**Cell wall protein ecm33 (ecm33), Schizosaccharomyces pombe [O13960]**

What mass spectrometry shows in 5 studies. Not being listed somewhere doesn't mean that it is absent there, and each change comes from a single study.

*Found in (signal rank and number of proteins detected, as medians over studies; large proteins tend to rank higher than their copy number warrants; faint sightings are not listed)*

* cultured cells [no. 480 of 2400 (4 studies, 270 to 610)]

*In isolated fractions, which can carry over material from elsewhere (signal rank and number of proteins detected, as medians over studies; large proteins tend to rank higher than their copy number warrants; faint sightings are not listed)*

* cultured cells, culture medium [no. 81 of 2800 (1 study)]

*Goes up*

* thiamine (3 h, slp1 repression) vs no thiamine (3 h), in fission yeast p41-nmt1:slp1 cells grown in EMM: 4.6-fold (n=4)
* thiamine (4 h, slp1 repression) vs 0 h, in fission yeast p41-nmt1:slp1 cells grown in EMM: 4.4-fold (n=4)
* thiamine (5 h, slp1 repression) vs 0 h, in fission yeast p41-nmt1:slp1 cells grown in EMM: 6.4-fold (n=4)
* phosphate starvation for 12 h vs phosphate-replete medium, in culture medium of Schizosaccharomyces pombe cells grown in defined synthetic medium for 12 h: 5.5-fold (n=3)